# Excitatory amino acid transporter 2 (SLC1A2), Homo sapiens

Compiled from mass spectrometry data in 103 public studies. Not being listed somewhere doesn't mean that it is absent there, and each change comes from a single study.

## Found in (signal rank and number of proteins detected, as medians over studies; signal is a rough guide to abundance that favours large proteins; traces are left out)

- CA1 region of hippocampus: no. 77 of 5300 (1 study)
- entorhinal cortex: no. 82 of 4800 (1 study)
- cerebral cortex: no. 110 of 5500 (5 studies, 55 to 270)
- perirhinal cortex: no. 110 of 4900 (1 study)
- hippocampus: no. 100 of 4100 (4 studies, 50 to 210)
- prefrontal cortex: no. 120 of 5000 (2 studies, 58 to 190)
- temporal cortex: no. 130 of 4800 (2 studies, 110 to 150)
- parietal cortex: no. 120 of 3700 (1 study)
- occipital cortex: no. 120 of 3800 (1 study)
- brain: no. 100 of 2600 (7 studies, 5 to 320)
- temporal lobe: no. 130 of 3800 (1 study)
- premotor cortex: no. 140 of 3700 (1 study)
- hippocampal graft (Homo sapiens with Mus musculus): no. 210 of 7600 (1 study)
- frontal cortex: no. 150 of 3500 (6 studies, 120 to 470)
- motor cortex: no. 180 of 3000 (1 study)
- medulla oblongata: no. 180 of 2900 (1 study)
- amygdala: no. 160 of 1700 (1 study)
- dorsolateral prefrontal cortex: no. 210 of 2800 (1 study)
- brainstem: no. 270 of 4000 (1 study)
- olfactory bulb: no. 250 of 3000 (2 studies, 100 to 400)
- substantia nigra: no. 260 of 3200 (4 studies, 140 to 650)
- dentate gyrus: no. 390 of 4900 (1 study)
- cerebellum: no. 380 of 3700 (5 studies, 250 to 600)
- white matter: no. 340 of 2000 (6 studies, 96 to 960)
- sensorimotor cortex: no. 480 of 3200 (1 study)
- middle temporal gyrus: no. 530 of 3200 (1 study)
- brain parenchyma: no. 270 of 570 (1 study)
- high-grade glioma: no. 690 of 3500 (2 studies, 200 to 1200)
- iPSC-derived cortical neurons: no. 960 of 4600 (1 study)
- meninges: no. 1000 of 2800 (2 studies, 320 to 1800)
- cortical organoids: no. 1500 of 4900 (4 studies, 1300 to 2300)
- cerebellar cortex: no. 840 of 1500 (1 study)
- glioblastoma: no. 1000 of 2000 (4 studies, 560 to 1300)
- midbrain organoids: no. 1200 of 2500 (1 study)
- pluripotent stem cell-derived neurons: no. 1600 of 4100 (1 study)
- Purkinje cells: no. 1600 of 3400 (1 study)
- iPSC-derived neurons: no. 2400 of 6900 (3 studies, 1900 to 3300)
- iPSC-derived neuronal cells: no. 2600 of 7600 (1 study)
- iPSC-derived neural cells: no. 2800 of 8300 (1 study)
- frontal lobe: no. 2000 of 3000 (1 study)
- glioblastoma tumor: no. 2100 of 3100 (1 study)
- telencephalic organoids: no. 2900 of 5900 (1 study)
- cerebral organoids: no. 3900 of 7500 (3 studies, 3000 to 4700)
- induced neurons: no. 4000 of 7600 (3 studies, 3200 to 4400)
- differentiated neural progenitor cells: no. 3700 of 5900 (1 study)
- iPSC-derived dopaminergic neurons: no. 4700 of 8800 (1 study)

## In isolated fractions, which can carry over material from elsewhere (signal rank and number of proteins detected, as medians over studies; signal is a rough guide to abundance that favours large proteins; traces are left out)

- prefrontal cortex, large extracellular vesicles: no. 19 of 1100 (1 study)
- middle frontal gyrus, membranes: no. 40 of 1700 (1 study)
- prefrontal cortex, small extracellular vesicles: no. 27 of 510 (1 study)
- caudate nucleus, extracellular vesicles: no. 35 of 840 (1 study)
- prefrontal cortex, extracellular vesicles: no. 36 of 820 (1 study)
- hippocampus, extracellular vesicles: no. 52 of 870 (1 study)
- frontal cortex, high-speed pellet: no. 68 of 1100 (1 study)
- spinal cord, synaptoneurosomes: no. 170 of 5500 (1 study)
- brain, extracellular matrix: no. 83 of 1200 (1 study)
- brain, extracellular vesicles: no. 120 of 2400 (2 studies, 110 to 140)
- hippocampus, RIPA buffer extract: no. 160 of 4200 (1 study)
- parietal cortex, extracellular matrix: no. 67 of 590 (1 study)
- cerebral cortex, microvessels: no. 240 of 6100 (1 study)
- cerebral cortex, synaptosomes: no. 91 of 840 (1 study)
- cerebral cortex, synaptoneurosomes: no. 250 of 5400 (1 study)
- white matter, extracellular vesicles: no. 200 of 3500 (1 study)
- hippocampus, lysis buffer extract: no. 240 of 4300 (1 study)
- frontal cortex, aggregate-depleted supernatant: no. 180 of 1500 (1 study)
- angular gyrus, Sarkosyl-soluble fraction: no. 330 of 4000 (1 study)
- frontal cortex, extracellular matrix: no. 170 of 900 (1 study)
- cerebral cortex, insoluble fraction: no. 220 of 1200 (1 study)
- brain, sarkosyl-insoluble fraction: no. 330 of 2500 (1 study)
- substantia nigra pars compacta, neuromelanin granules: no. 230 of 1200 (1 study)
- cerebral cortex, sarkosyl-insoluble fraction: no. 320 of 1800 (1 study)
- substantia nigra, neuromelanin granules: no. 330 of 1800 (1 study)
- brain microvessels, microvessels: no. 330 of 1600 (1 study)
- frontal cortex, sarkosyl-insoluble fraction: no. 390 of 2100 (1 study)
- brain, total lysate: no. 310 of 1100 (1 study)
- brain white matter, myelin: no. 650 of 4600 (1 study)
- angular gyrus, sarkosyl-insoluble fraction: no. 1200 of 7500 (1 study)
- iPSC-derived motor neurons, synaptosomes: no. 900 of 3300 (1 study)
- IMR-5 cells, plasma membrane: no. 1100 of 4500 (1 study)

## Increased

- cortical organoids (IDMA medium) vs undifferentiated iPSCs, in 10-week cortical organoids differentiated from human induced pluripotent stem cells vs human induced pluripotent stem cells (UCLiOO017-A-1 line): quantified only in IDMA organoid (n=3)
- cortical organoids (BrainPhys medium) vs undifferentiated iPSCs, in 10-week cortical organoids differentiated from human induced pluripotent stem cells vs human induced pluripotent stem cells (UCLiOO017-A-1 line): quantified only in BrainPhys organoid (n=3)
- Ngn2-induced neurons (18 days) vs hiPSCs, in human hiPSC-derived Ngn2-induced neurons vs human hiPSCs: 68× (n=2)
- 9 days of differentiation vs undifferentiated iPSCs, in human iPSC-derived NGN2-induced glial-free excitatory neurons (igNeurons) differentiated from iPSCs: quantified only in Day 9 (n=3)
- day 15 vs day 9 of differentiation, in human iPSC-derived NGN2-induced glial-free excitatory neurons (igNeurons) differentiated from iPSCs: 1.7× (n=3)
- day 40 neurons vs undifferentiated iPSCs, in human iPSC-derived NGN2-induced glial-free excitatory neurons (igNeurons) differentiated from iPSCs: quantified only in Day 40 (n=3)
- day 7 of neuronal induction vs undifferentiated iPSCs, in human iPSC-derived cells carrying doxycycline-inducible NGN2, cultured feeder-free: quantified only in Day 7 neurons (n=3)
- day 14 of neuronal induction vs undifferentiated iPSCs, in human iPSC-derived cells carrying doxycycline-inducible NGN2, cultured feeder-free: quantified only in Day 14 neurons (n=3)
- iPSC 201B7 vs parental dermal fibroblasts, in human induced pluripotent stem cells 201B7 vs human dermal fibroblasts HDF1388 in culture: quantified only in iPSC (n=3)
- day 3 of neuronal differentiation vs undifferentiated iPSCs, in human KOLF2.1J iPSCs differentiated into neurons in culture: quantified only in day 3 (n=5)
- day 7 of neuronal differentiation vs undifferentiated iPSCs, in human KOLF2.1J iPSCs differentiated into neurons in culture: quantified only in day 7 (n=5)
- day 10 of neuronal differentiation vs undifferentiated iPSCs, in human KOLF2.1J iPSCs differentiated into neurons in culture: quantified only in day 10 (n=5)
- day 14 of neuronal differentiation vs undifferentiated iPSCs, in human KOLF2.1J iPSCs differentiated into neurons in culture: quantified only in day 14 (n=5); this study has 2 more such comparisons
- M1 polarization (LPS + IFN-gamma) vs M2 polarization (IL-4 + IL-13), in in vitro polarized macrophages derived from blood monocytes of healthy donors: quantified only in M1 macrophages (n=3)
- day 60 vs day 40, in intact dorsal forebrain-enriched telencephalic organoids grown from human H9 embryonic stem cells: 1.6× (n=3)
- day 90 vs day 60, in intact dorsal forebrain-enriched telencephalic organoids grown from human H9 embryonic stem cells: 1.5× (n=3)

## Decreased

- triple-negative breast tumor vs matched adjacent non-tumor tissue, in surgically resected breast tissue from patients with triple-negative breast cancer: 3× (n=9)
- PRMT6 knockout vs none, both in JMJD5 knockout cells, in human HepG2 cells: quantified only in JMJD5 KO (n=3)
- ATG12 knockout vs wild type, in human H9 embryonic stem cell-derived induced neurons at day 20 of differentiation: 1.4× (n=4)
- HSV-1 (MOI 1, 5 days) vs mock infection, in human iPSC-derived (KOLF2.1J) neurons differentiated for 21 days: 1.7× (n=3)

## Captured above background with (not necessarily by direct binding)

- galectin-9 IP vs isotype IgG IP, in anti-galectin-9 immunoprecipitates from human monocyte-derived dendritic cells vs anti-IgG isotype control immunoprecipitates from human monocyte-derived dendritic cells: quantified only in Gal9 IP (n=3)

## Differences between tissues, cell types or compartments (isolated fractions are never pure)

- density fraction 4 (endo-lysosomal-enriched EVs) vs fraction 1 (plasma membrane-enriched EVs), in extracellular vesicles isolated by density gradient from postmortem brain tissue of individuals with Alzheimer's disease: 1.8× higher (n=8)
- density fraction 8 vs fraction 1, in extracellular vesicles isolated by density gradient from postmortem brain tissue of individuals with Alzheimer's disease: 1.8× higher (n=5)
- isolated cerebral vessels vs bulk cortical tissue, in cortical brain tissue of healthy adult humans: 7.1× lower (n=4)
- white matter vs cortex in control brain, in laser-microdissected formalin-fixed post-mortem human brain tissue: 8× lower (n=3)

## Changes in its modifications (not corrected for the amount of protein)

- K157 acetylation (P43004): MS-275 (3 µM, 6 h) vs untreated, in human HAP1 cells: 1.4× higher (n=3)
- K157 acetylation (P43004): MS-275 (3 µM, 24 h) vs untreated, in human HAP1 cells: 2.6× higher (n=3)